Arabidopsis thaliana AHA4 – ATPase 4, plasma membrane-type

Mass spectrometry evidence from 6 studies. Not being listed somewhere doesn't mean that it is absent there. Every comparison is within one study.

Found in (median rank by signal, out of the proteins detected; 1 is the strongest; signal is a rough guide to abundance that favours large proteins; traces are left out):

  seed	no. 1800 of 7800 (1 study)
  root	no. 2100 of 7800 (2 studies, 1400 to 2700)

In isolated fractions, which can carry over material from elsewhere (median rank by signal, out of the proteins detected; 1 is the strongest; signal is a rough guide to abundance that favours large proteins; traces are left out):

  root, plasma membrane	no. 600 of 4800 (1 study)
  seed, polysomes	no. 1400 of 5300 (1 study)

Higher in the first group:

  Cvi-0 vs Col-0, imbibed seeds, polysomal fraction — seeds of Arabidopsis thaliana accession Cvi-0 vs seeds of Arabidopsis thaliana accession Col-0 — 3.7× (n=3)

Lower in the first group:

  imbibed (48 h) vs freshly harvested seeds, polysomal fraction — seeds of Arabidopsis thaliana accession Col-0 — 15× (n=3)

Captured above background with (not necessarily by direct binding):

  TurboID-YFP-LTI6b pull-down vs untagged rhm1-1 background — streptavidin pull-downs from biotin-treated rhm1-1 mutant seedlings expressing TurboID-YFP-LTI6b vs streptavidin pull-downs from biotin-treated rhm1-1 mutant seedlings without TurboID construct — quantified only in LTI6b in rhm1-1 (n=3)